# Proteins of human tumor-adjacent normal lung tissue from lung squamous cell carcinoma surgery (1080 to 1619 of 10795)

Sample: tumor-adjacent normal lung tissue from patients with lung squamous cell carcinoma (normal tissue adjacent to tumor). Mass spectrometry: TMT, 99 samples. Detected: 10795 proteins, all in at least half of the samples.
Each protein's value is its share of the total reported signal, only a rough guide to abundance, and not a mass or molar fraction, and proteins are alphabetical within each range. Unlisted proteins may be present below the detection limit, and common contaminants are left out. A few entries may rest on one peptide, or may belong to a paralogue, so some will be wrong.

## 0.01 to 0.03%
gene,description
ABCA3,Phospholipid-transporting ATPase ABCA3
ABI1,Abl interactor 1
ABI3BP,Target of Nesh-SH3
ABLIM1,Actin-binding LIM protein 1
ACADM,"Medium-chain specific acyl-CoA dehydrogenase, mitochondrial"
ACIN1,Apoptotic chromatin condensation inducer in the nucleus
ACOT9,"Acyl-coenzyme A thioesterase 9, mitochondrial"
ACOX1,Peroxisomal acyl-coenzyme A oxidase 1
ACP5,Tartrate-resistant acid phosphatase type 5
ACSL1,Long-chain-fatty-acid--CoA ligase 1
ACTR1B,Beta-centractin
ADSL,Adenylosuccinate lyase
AGR3,Anterior gradient protein 3
AHSA1,Activator of 90 kDa heat shock protein ATPase homolog 1
AHSP,Alpha-hemoglobin-stabilizing protein
AIFM1,"Apoptosis-inducing factor 1, mitochondrial"
AIMP1,Aminoacyl tRNA synthase complex-interacting multifunctional protein 1
AIMP2,Aminoacyl tRNA synthase complex-interacting multifunctional protein 2
AIP,AH receptor-interacting protein
AKR1B10,Aldo-keto reductase family 1 member B10
AKR1C1,Aldo-keto reductase family 1 member C1
AKR7A2,Aflatoxin B1 aldehyde reductase member 2
AKT1,RAC-alpha serine/threonine-protein kinase
ALCAM,CD166 antigen
ALDH16A1,Aldehyde dehydrogenase family 16 member A1
ALDH3A2,Aldehyde dehydrogenase family 3 member A2
ALDH6A1,"Methylmalonate-semialdehyde/malonate-semialdehyde dehydrogenase [acylating], mitochondrial"
ALDH7A1,Alpha-aminoadipic semialdehyde dehydrogenase
ALDOC,Fructose-bisphosphate aldolase C
ALOX5,Polyunsaturated fatty acid 5-lipoxygenase
ANKFY1,Rabankyrin-5
ANKRD27,Ankyrin repeat domain-containing protein 27
ANP32E,Acidic leucine-rich nuclear phosphoprotein 32 family member E
AP1B1,AP-1 complex subunit beta-1
AP1M1,AP-1 complex subunit mu-1
AP2A2,AP-2 complex subunit alpha-2
AP2S1,AP-2 complex subunit sigma
AP3D1,AP-3 complex subunit delta-1
API5,Apoptosis inhibitor 5
APOBR,Apolipoprotein B receptor
APOL1,Apolipoprotein L1
APOL2,Apolipoprotein L2
APPL1,DCC-interacting protein 13-alpha
AQP4,Aquaporin-4
ARF5,ADP-ribosylation factor 5
ARF6,ADP-ribosylation factor 6
ARFIP1,Arfaptin-1
ARHGAP29,Rho GTPase-activating protein 29
ARHGAP35,Rho GTPase-activating protein 35
ARHGEF2,Rho guanine nucleotide exchange factor 2
ARL3,ADP-ribosylation factor-like protein 3
ARPC4,Actin-related protein 2/3 complex subunit 4
ARPC5L,Actin-related protein 2/3 complex subunit 5-like protein
ASL,Argininosuccinate lyase
ASPH,Aspartyl/asparaginyl beta-hydroxylase
ATP1B1,Sodium/potassium-transporting ATPase subunit beta-1
ATP2B4,Plasma membrane calcium-transporting ATPase 4
ATP5F1E,"ATP synthase F(1) complex subunit epsilon, mitochondrial"
ATP5MJ,"ATP synthase F(0) complex subunit j, mitochondrial"
ATP5PB,"ATP synthase peripheral stalk subunit b, mitochondrial"
ATP5PD,"ATP synthase peripheral stalk subunit d, mitochondrial"
ATP6V1C1,V-type proton ATPase subunit C 1
ATP6V1F,V-type proton ATPase subunit F
BAG3,BAG family molecular chaperone regulator 3
BASP1,Brain acid soluble protein 1
BCLAF1,Bcl-2-associated transcription factor 1
BLMH,Bleomycin hydrolase
BRK1,Protein BRICK1
BST2,Bone marrow stromal antigen 2
BTF3L4,Transcription factor BTF3 homolog 4
BUB3,Mitotic checkpoint protein BUB3
C11orf54,Ester hydrolase C11orf54
C1orf198,Uncharacterized protein C1orf198
C1QA,Complement C1q subcomponent subunit A
C1QBP,"Complement component 1 Q subcomponent-binding protein, mitochondrial"
C1S,Complement C1s subcomponent
C4A,Complement C4-A
C8B,Complement component C8 beta chain
C8G,Complement component C8 gamma chain
CAB39,Calcium-binding protein 39
CACYBP,Calcyclin-binding protein
CAD,Multifunctional protein CAD
CAMK2D,Calcium/calmodulin-dependent protein kinase type II subunit delta
CARM1,Histone-arginine methyltransferase CARM1
CASP1,Caspase-1
CAV2,Caveolin-2
CC2D1B,Coiled-coil and C2 domain-containing protein 1B
CCAR2,Cell cycle and apoptosis regulator protein 2
CCDC6,Coiled-coil domain-containing protein 6
CCDC88A,Girdin
CD109,CD109 antigen
CD14,Monocyte differentiation antigen CD14
CD2AP,CD2-associated protein
CD34,Hematopoietic progenitor cell antigen CD34
CD36,Platelet glycoprotein 4
CD47,Leukocyte surface antigen CD47
CDH1,Cadherin-1
CDK12,Cyclin-dependent kinase 12
CDK5RAP3,CDK5 regulatory subunit-associated protein 3
CDV3,Protein CDV3 homolog
CEBPZ,CCAAT/enhancer-binding protein zeta
CELF2,CUGBP Elav-like family member 2
CEP250,Centrosome-associated protein CEP250
CEP350,Centrosome-associated protein 350
CHCHD2,Coiled-coil-helix-coiled-coil-helix domain-containing protein 2
CHID1,Chitinase domain-containing protein 1
CHMP2A,Charged multivesicular body protein 2a
CHP1,Calcineurin B homologous protein 1
CISD1,CDGSH iron-sulfur domain-containing protein 1
CKAP5,Cytoskeleton-associated protein 5
CLDN18,Claudin-18
CLINT1,Clathrin interactor 1
CMAS,N-acylneuraminate cytidylyltransferase
CNOT1,CCR4-NOT transcription complex subunit 1
CNP,"2',3'-cyclic-nucleotide 3'-phosphodiesterase"
COL1A2,Collagen alpha-2(I) chain
COL6A6,Collagen alpha-6(VI) chain
COPE,Coatomer subunit epsilon
COPS2,COP9 signalosome complex subunit 2
COPS3,COP9 signalosome complex subunit 3
COPS4,COP9 signalosome complex subunit 4
COPS6,COP9 signalosome complex subunit 6
COX17,Cytochrome c oxidase copper chaperone
COX6C,Cytochrome c oxidase subunit 6C
CPNE1,Copine-1
CPSF6,Cleavage and polyadenylation specificity factor subunit 6
CRK,Adapter molecule crk
CRKL,Crk-like protein
CSDE1,Cold shock domain-containing protein E1
CSE1L,Exportin-2
CST3,Cystatin-C
CTSA,Lysosomal protective protein
CTSL,Procathepsin L
CUL1,Cullin-1
CUL2,Cullin-2
CYB5R1,NADH-cytochrome b5 reductase 1
CYGB,Cytoglobin
DAB2,Disabled homolog 2
DAZAP1,DAZ-associated protein 1
DBN1,Drebrin
DCPS,m7GpppX diphosphatase
DCTN6,Dynactin subunit 6
DDHD2,Triacylglycerol hydrolase DDHD2
DDX3X,ATP-dependent RNA helicase DDX3X
DDX46,Probable ATP-dependent RNA helicase DDX46
DDX6,Probable ATP-dependent RNA helicase DDX6
DERA,Deoxyribose-phosphate aldolase
DHX15,ATP-dependent RNA helicase DHX15
DIAPH1,Protein diaphanous homolog 1
DKC1,H/ACA ribonucleoprotein complex subunit DKC1
DNM1L,Dynamin-1-like protein
DNPH1,5-hydroxymethyl-dUMP N-hydrolase
DPP3,Dipeptidyl peptidase 3
DPP7,Dipeptidyl peptidase 2
DSP,Desmoplakin
DUSP3,Dual specificity protein phosphatase 3
DYNC1LI1,Cytoplasmic dynein 1 light intermediate chain 1
DYNC1LI2,Cytoplasmic dynein 1 light intermediate chain 2
DYNLRB1,Dynein light chain roadblock-type 1
ECHDC1,Ethylmalonyl-CoA decarboxylase
ECPAS,Proteasome adapter and scaffold protein ECM29
EFEMP2,EGF-containing fibulin-like extracellular matrix protein 2
EFTUD2,116 kDa U5 small nuclear ribonucleoprotein component
EIF3D,Eukaryotic translation initiation factor 3 subunit D
EIF3E,Eukaryotic translation initiation factor 3 subunit E
EIF3H,Eukaryotic translation initiation factor 3 subunit H
EIF3J,Eukaryotic translation initiation factor 3 subunit J
EIF3K,Eukaryotic translation initiation factor 3 subunit K
EIF3L,Eukaryotic translation initiation factor 3 subunit L
EIF3M,Eukaryotic translation initiation factor 3 subunit M
EIF4G2,Eukaryotic translation initiation factor 4 gamma 2
EIF5,Eukaryotic translation initiation factor 5
EIF5A,Eukaryotic translation initiation factor 5A-1
ELOC,Elongin-C
EMD,Emerin
EML1,Echinoderm microtubule-associated protein-like 1
EML2,Echinoderm microtubule-associated protein-like 2
ENAH,Protein enabled homolog
ENO2,Gamma-enolase
ENOPH1,Enolase-phosphatase E1
ENSA,Alpha-endosulfine
ENSG00000087460,
ENSG00000159403,
ENSG00000211898,
ENSG00000257923,
ENSG00000270467,
EPCAM,Epithelial cell adhesion molecule
ERAP1,Endoplasmic reticulum aminopeptidase 1
ETF1,Eukaryotic peptide chain release factor subunit 1
EVL,Ena/VASP-like protein
EWSR1,RNA-binding protein EWS
F11R,Junctional adhesion molecule A
FAH,Fumarylacetoacetase
FAHD1,"Oxaloacetate tautomerase FAHD1, mitochondrial"
FAM120A,Constitutive coactivator of PPAR-gamma-like protein 1
FBLIM1,Filamin-binding LIM protein 1
FERMT3,Fermitin family homolog 3
FIS1,Mitochondrial fission 1 protein
FLNC,Filamin-C
FLOT2,Flotillin-2
FMNL1,Formin-like protein 1
FNBP1L,Formin-binding protein 1-like
FTL,Ferritin light chain
FUS,RNA-binding protein FUS
FYCO1,FYVE and coiled-coil domain-containing protein 1
FZD6,Frizzled-6
G3BP1,Ras GTPase-activating protein-binding protein 1
G3BP2,Ras GTPase-activating protein-binding protein 2
GALE,UDP-glucose 4-epimerase
GALK1,Galactokinase
GALM,Galactose mutarotase
GART,Trifunctional purine biosynthetic protein adenosine-3
GBP1,Guanylate-binding protein 1
GCA,Grancalcin
GCLC,Glutamate--cysteine ligase catalytic subunit
GCN1,Stalled ribosome sensor GCN1
GET3,ATPase GET3
GFPT1,Glutamine--fructose-6-phosphate aminotransferase [isomerizing] 1
GFUS,GDP-L-fucose synthase
GLG1,Golgi apparatus protein 1
GLIPR2,Golgi-associated plant pathogenesis-related protein 1
GM2A,Ganglioside GM2 activator
GMFB,Glia maturation factor beta
GMPPA,Mannose-1-phosphate guanylyltransferase regulatory subunit alpha
GMPR2,GMP reductase 2
GMPS,GMP synthase [glutamine-hydrolyzing]
GNB2,Guanine nucleotide-binding protein G(I)/G(S)/G(T) subunit beta-2
GNB4,Guanine nucleotide-binding protein subunit beta-4
GNPDA1,Glucosamine-6-phosphate deaminase 1
GOLGA4,Golgin subfamily A member 4
GOLGB1,Golgin subfamily B member 1
GORASP2,Golgi reassembly-stacking protein 2
GPANK1,G patch domain and ankyrin repeat-containing protein 1
GPD1,"Glycerol-3-phosphate dehydrogenase [NAD(+)], cytoplasmic"
GPD2,"Glycerol-3-phosphate dehydrogenase, mitochondrial"
GSPT1,Eukaryotic peptide chain release factor GTP-binding subunit ERF3A
GSTM2,Glutathione S-transferase Mu 2
H1-3,Histone H1.3
H6PD,GDH/6PGL endoplasmic bifunctional protein
HCFC1,Host cell factor 1
HDGFL2,Hepatoma-derived growth factor-related protein 2
HDGFL3,Hepatoma-derived growth factor-related protein 3
HDHD2,Haloacid dehalogenase-like hydrolase domain-containing protein 2
HEBP2,Heme-binding protein 2
HECTD1,E3 ubiquitin-protein ligase HECTD1
HGS,Hepatocyte growth factor-regulated tyrosine kinase substrate
HIBCH,"3-hydroxyisobutyryl-CoA hydrolase, mitochondrial"
HIP1,Huntingtin-interacting protein 1
HK3,Hexokinase-3
HLA-DPA1,"HLA class II histocompatibility antigen, DP alpha 1 chain"
HLA-DPB1,"HLA class II histocompatibility antigen, DP beta 1 chain"
HLA-DRB1,"HLA class II histocompatibility antigen, DRB1 beta chain"
HMCN1,Hemicentin-1
HOPX,Homeodomain-only protein
HPCAL1,Hippocalcin-like protein 1
HPR,Haptoglobin-related protein
HPRT1,Hypoxanthine-guanine phosphoribosyltransferase
HSDL2,Hydroxysteroid dehydrogenase-like protein 2
HSPA2,Heat shock-related 70 kDa protein 2
HSPH1,Heat shock protein 105 kDa
IARS2,"Isoleucine--tRNA ligase, mitochondrial"
IDH3A,"Isocitrate dehydrogenase [NAD] subunit alpha, mitochondrial"
IGHA2,Immunoglobulin heavy constant alpha 2
IGHV2-5,Immunoglobulin heavy variable 2-5
IGHV5-51,Immunoglobulin heavy variable 5-51
IGKV4-1,Immunoglobulin kappa variable 4-1
IGLV1-47,Immunoglobulin lambda variable 1-47
IGLV8-61,Immunoglobulin lambda variable 8-61
IMMT,MICOS complex subunit MIC60
IMPA1,Inositol monophosphatase 1
IMPDH2,Inosine-5'-monophosphate dehydrogenase 2
IPO5,Importin-5
ITGA3,Integrin alpha-3
ITGAM,Integrin alpha-M
ITGB2,Integrin beta-2
ITIH3,Inter-alpha-trypsin inhibitor heavy chain H3
IVD,"Isovaleryl-CoA dehydrogenase, mitochondrial"
KANK3,KN motif and ankyrin repeat domain-containing protein 3
KBTBD3,Kelch repeat and BTB domain-containing protein 3
KIF1B,Kinesin-like protein KIF1B
KLKB1,Plasma kallikrein
LAMA5,Laminin subunit alpha-5
LEMD2,LEM domain-containing protein 2
LGALS3BP,Galectin-3-binding protein
LGMN,Legumain
LMAN2,Vesicular integral-membrane protein VIP36
LMOD1,Leiomodin-1
LRBA,Lipopolysaccharide-responsive and beige-like anchor protein
LRRC47,Leucine-rich repeat-containing protein 47
LRRC59,Leucine-rich repeat-containing protein 59
LSM7,U6 snRNA-associated Sm-like protein LSm7
LSM8,U6 snRNA-associated Sm-like protein LSm8
LUZP1,Leucine zipper protein 1
LXN,Latexin
LYPLA2,Acyl-protein thioesterase 2
LZIC,Protein LZIC
MAMDC2,MAM domain-containing protein 2
MANF,Mesencephalic astrocyte-derived neurotrophic factor
MAP1S,Microtubule-associated protein 1S
MAP2K1,Dual specificity mitogen-activated protein kinase kinase 1
MAPK3,Mitogen-activated protein kinase 3
MAT2B,Methionine adenosyltransferase 2 subunit beta
MBNL1,Muscleblind-like protein 1
ME1,NADP-dependent malic enzyme
MESD,LRP chaperone MESD
MFGE8,Lactadherin
MGLL,Monoglyceride lipase
MME,Neprilysin
MMRN2,Multimerin-2
MPO,Myeloperoxidase
MPRIP,Myosin phosphatase Rho-interacting protein
MPST,3-mercaptopyruvate sulfurtransferase
MTAP,S-methyl-5'-thioadenosine phosphorylase
MTDH,Protein LYRIC
MYO1G,Unconventional myosin-Ig
MYO6,Unconventional myosin-VI
NAE1,NEDD8-activating enzyme E1 regulatory subunit
NAPG,Gamma-soluble NSF attachment protein
NASP,Nuclear autoantigenic sperm protein
NCKAP1,Nck-associated protein 1
NDUFS3,"NADH dehydrogenase [ubiquinone] iron-sulfur protein 3, mitochondrial"
NDUFV1,"NADH dehydrogenase [ubiquinone] flavoprotein 1, mitochondrial"
NECAP2,Adaptin ear-binding coat-associated protein 2
NHERF1,Na(+)/H(+) exchange regulatory cofactor NHE-RF1
NIPSNAP1,Protein NipSnap homolog 1
NIPSNAP2,Protein NipSnap homolog 2
NIT2,Omega-amidase NIT2
NOP56,Nucleolar protein 56
NOP58,Nucleolar protein 58
NOS3,Nitric oxide synthase 3
NPLOC4,Nuclear protein localization protein 4 homolog
NT5C,"5'(3')-deoxyribonucleotidase, cytosolic type"
NUCB2,Nucleobindin-2
NUDT21,Cleavage and polyadenylation specificity factor subunit 5
NUDT5,ADP-sugar pyrophosphatase
OPA1,"Dynamin-like GTPase OPA1, mitochondrial"
OXSR1,Serine/threonine-protein kinase OSR1
PABPC1,Polyadenylate-binding protein 1
PAFAH1B3,Platelet-activating factor acetylhydrolase IB subunit alpha1
PAK2,Serine/threonine-protein kinase PAK 2
PAPSS2,Bifunctional 3'-phosphoadenosine 5'-phosphosulfate synthase 2
PCOLCE,Procollagen C-endopeptidase enhancer 1
PCYT1A,Choline-phosphate cytidylyltransferase A
PDCD4,Programmed cell death protein 4
PDCD5,Programmed cell death protein 5
PDCD6,Programmed cell death protein 6
PDHA1,"Pyruvate dehydrogenase E1 component subunit alpha, somatic form, mitochondrial"
PDHB,"Pyruvate dehydrogenase E1 component subunit beta, mitochondrial"
PDIA5,Protein disulfide-isomerase A5
PFKP,"ATP-dependent 6-phosphofructokinase, platelet type"
PHF5A,PHD finger-like domain-containing protein 5A
PHGDH,D-3-phosphoglycerate dehydrogenase
PIK3C3,Phosphatidylinositol 3-kinase catalytic subunit type 3
PIN1,Peptidyl-prolyl cis-trans isomerase NIMA-interacting 1
PIP4K2A,Phosphatidylinositol 5-phosphate 4-kinase type-2 alpha
PIR,Pirin
PITPNA,Phosphatidylinositol transfer protein alpha isoform
PLBD1,Phospholipase B-like 1
PLD3,5'-3' exonuclease PLD3
PLP2,Proteolipid protein 2
PNN,Pinin
PODXL,Podocalyxin
POLDIP3,Polymerase delta-interacting protein 3
PON1,Serum paraoxonase/arylesterase 1
POTEJ,POTE ankyrin domain family member J
PPIL1,Peptidyl-prolyl cis-trans isomerase-like 1
PPM1F,Protein phosphatase 1F
PPM1G,Protein phosphatase 1G
PPP1CA,Serine/threonine-protein phosphatase PP1-alpha catalytic subunit
PPP1R7,Protein phosphatase 1 regulatory subunit 7
PPP5C,Serine/threonine-protein phosphatase 5
PREP,Prolyl endopeptidase
PRKACA,cAMP-dependent protein kinase catalytic subunit alpha
PRKAR1A,cAMP-dependent protein kinase type I-alpha regulatory subunit
PRKG1,cGMP-dependent protein kinase 1
PROS1,Vitamin K-dependent protein S
PRPF6,Pre-mRNA-processing factor 6
PSIP1,PC4 and SFRS1-interacting protein
PSMB9,Proteasome subunit beta type-9
PSMD12,26S proteasome non-ATPase regulatory subunit 12
PSMD13,26S proteasome non-ATPase regulatory subunit 13
PSMD5,26S proteasome non-ATPase regulatory subunit 5
PSMD8,26S proteasome non-ATPase regulatory subunit 8
PSMD9,26S proteasome non-ATPase regulatory subunit 9
PSMF1,Proteasome inhibitor PI31 subunit
PTBP3,Polypyrimidine tract-binding protein 3
PTGR1,Prostaglandin reductase 1
PTK2,Focal adhesion kinase 1
PTPN11,Tyrosine-protein phosphatase non-receptor type 11
PTPN13,Tyrosine-protein phosphatase non-receptor type 13
PTPRC,Receptor-type tyrosine-protein phosphatase C
PUF60,Poly(U)-binding-splicing factor PUF60
PURB,Transcriptional regulator protein Pur-beta
PYCARD,Apoptosis-associated speck-like protein containing a CARD
QARS1,Glutamine--tRNA ligase
QPRT,Nicotinate-nucleotide pyrophosphorylase [carboxylating]
RAB11FIP1,Rab11 family-interacting protein 1
RAB18,Ras-related protein Rab-18
RAB3GAP2,Rab3 GTPase-activating protein non-catalytic subunit
RAB5C,Ras-related protein Rab-5C
RAB8A,Ras-related protein Rab-8A
RAC1,Ras-related C3 botulinum toxin substrate 1
RAC2,Ras-related C3 botulinum toxin substrate 2
RAI14,Ankycorbin
RALA,Ras-related protein Ral-A
RAP1B,Ras-related protein Rap-1b
RARRES2,Retinoic acid receptor responder protein 2
RBBP4,Histone-binding protein RBBP4
RBM39,RNA-binding protein 39
RCN2,Reticulocalbin-2
RHOG,Rho-related GTP-binding protein RhoG
RNASE4,Ribonuclease 4
RNF185,E3 ubiquitin-protein ligase RNF185
ROCK1,Rho-associated protein kinase 1
ROCK2,Rho-associated protein kinase 2
RPL10,Large ribosomal subunit protein uL16
RPL35,Large ribosomal subunit protein uL29
RPL37,Large ribosomal subunit protein eL37
RPLP1,Large ribosomal subunit protein P1
RPS15,Small ribosomal subunit protein uS19
RPS27,Small ribosomal subunit protein eS27
RPS27L,Ribosomal protein eS27-like
RPS6KA3,Ribosomal protein S6 kinase alpha-3
RRAS,Ras-related protein R-Ras
RTN3,Reticulon-3
RUVBL1,RuvB-like 1
RUVBL2,RuvB-like 2
S100A16,Protein S100-A16
SACM1L,Phosphatidylinositol-3-phosphatase SAC1
SAFB,Scaffold attachment factor B1
SAFB2,Scaffold attachment factor B2
SAMD9L,Sterile alpha motif domain-containing protein 9-like
SAP18,Histone deacetylase complex subunit SAP18
SAR1A,Small COPII coat GTPase SAR1A
SCAMP3,Secretory carrier-associated membrane protein 3
SCFD1,Sec1 family domain-containing protein 1
SCRN1,Secernin-1
SDF2L1,Stromal cell-derived factor 2-like protein 1
SEC11A,Signal peptidase complex catalytic subunit SEC11A
SEC23B,Protein transport protein Sec23B
SERPINA7,Thyroxine-binding globulin
SF1,Splicing factor 1
SF3A1,Splicing factor 3A subunit 1
SF3A2,Splicing factor 3A subunit 2
SF3A3,Splicing factor 3A subunit 3
SF3B1,Splicing factor 3B subunit 1
SF3B3,Splicing factor 3B subunit 3
SF3B6,Splicing factor 3B subunit 6
SH3GL1,Endophilin-A2
SH3GLB1,Endophilin-B1
SLC25A1,"Tricarboxylate transport protein, mitochondrial"
SLC25A11,Mitochondrial 2-oxoglutarate/malate carrier protein
SLC25A24,Mitochondrial adenyl nucleotide antiporter SLC25A24
SLC25A6,ADP/ATP translocase 3
SLC39A11,Zinc transporter ZIP11
SLK,STE20-like serine/threonine-protein kinase
SLPI,Antileukoproteinase
SMARCC2,SWI/SNF complex subunit SMARCC2
SMC1A,Structural maintenance of chromosomes protein 1A
SMC3,Structural maintenance of chromosomes protein 3
SMS,Spermine synthase
SMTN,Smoothelin
SNRNP200,U5 small nuclear ribonucleoprotein 200 kDa helicase
SNRPC,U1 small nuclear ribonucleoprotein C
SNRPE,Small nuclear ribonucleoprotein E
SNX12,Sorting nexin-12
SPON1,Spondin-1
SQOR,"Sulfide:quinone oxidoreductase, mitochondrial"
SRP54,Signal recognition particle subunit SRP54
SRP68,Signal recognition particle subunit SRP68
SRRT,Serrate RNA effector molecule homolog
SRSF10,Serine/arginine-rich splicing factor 10
SRSF9,Serine/arginine-rich splicing factor 9
SSR4,Translocon-associated protein subunit delta
STK10,Serine/threonine-protein kinase 10
STRAP,Serine-threonine kinase receptor-associated protein
STX12,Syntaxin-12
STX7,Syntaxin-7
SUCLA2,"Succinate--CoA ligase [ADP-forming] subunit beta, mitochondrial"
SUCLG2,"Succinate--CoA ligase [GDP-forming] subunit beta, mitochondrial"
SUGT1,Protein SGT1 homolog
SURF4,Surfeit locus protein 4
SYNPO,Synaptopodin
TACSTD2,Tumor-associated calcium signal transducer 2
TAPBP,Tapasin
TBL1XR1,F-box-like/WD repeat-containing protein TBL1XR1
TECR,Very-long-chain enoyl-CoA reductase
TFRC,Transferrin receptor protein 1
THOP1,Thimet oligopeptidase
THYN1,Thymocyte nuclear protein 1
TINAGL1,Tubulointerstitial nephritis antigen-like
TKFC,Triokinase/FMN cyclase
TMCO4,Transmembrane and coiled-coil domain-containing protein 4
TMEM109,Voltage-gated monoatomic cation channel TMEM109
TMOD1,Tropomodulin-1
TMT1A,Thiol S-methyltransferase TMT1A
TNKS1BP1,182 kDa tankyrase-1-binding protein
TNPO3,Transportin-3
TOLLIP,Toll-interacting protein
TOM1,Target of Myb1 membrane trafficking protein
TOR1AIP1,Torsin-1A-interacting protein 1
TPP2,Tripeptidyl-peptidase 2
TPR,Nucleoprotein TPR
TRIP6,Thyroid receptor-interacting protein 6
TST,Thiosulfate sulfurtransferase
TTLL12,Tubulin--tyrosine ligase-like protein 12
TUBA1C,Tubulin alpha-1C chain
TUBB6,Tubulin beta-6 chain
TWF2,Twinfilin-2
TXNDC12,Thioredoxin domain-containing protein 12
TXNL1,Thioredoxin-like protein 1
UBA2,SUMO-activating enzyme subunit 2
UBA52,Ubiquitin-ribosomal protein eL40 fusion protein
UBA6,Ubiquitin-like modifier-activating enzyme 6
UBE2L3,Ubiquitin-conjugating enzyme E2 L3
UBE2M,NEDD8-conjugating enzyme Ubc12
UBE2V1,Ubiquitin-conjugating enzyme E2 variant 1
UBXN1,UBX domain-containing protein 1
UFD1,Ubiquitin recognition factor in ER-associated degradation protein 1
UFL1,E3 UFM1-protein ligase 1
UGGT1,UDP-glucose:glycoprotein glucosyltransferase 1
UNC13B,Protein unc-13 homolog B
UNC45A,Protein unc-45 homolog A
UQCRB,Cytochrome b-c1 complex subunit 7
UQCRFS1,"Cytochrome b-c1 complex subunit Rieske, mitochondrial"
USP7,Ubiquitin carboxyl-terminal hydrolase 7
VAPB,Vesicle-associated membrane protein-associated protein B/C
VCAN,Versican core protein
VDAC3,Non-selective voltage-gated ion channel VDAC3
VPS13C,Intermembrane lipid transfer protein VPS13C
VPS26A,Vacuolar protein sorting-associated protein 26A
VPS4B,Vacuolar protein sorting-associated protein 4B
VPS52,Vacuolar protein sorting-associated protein 52 homolog
VWA1,von Willebrand factor A domain-containing protein 1
WASF2,Actin-binding protein WASF2
WDR11,WD repeat-containing protein 11
WFS1,Wolframin
XPNPEP1,Xaa-Pro aminopeptidase 1
ZC3HAV1,Zinc finger CCCH-type antiviral protein 1
ZMYM4,Zinc finger MYM-type protein 4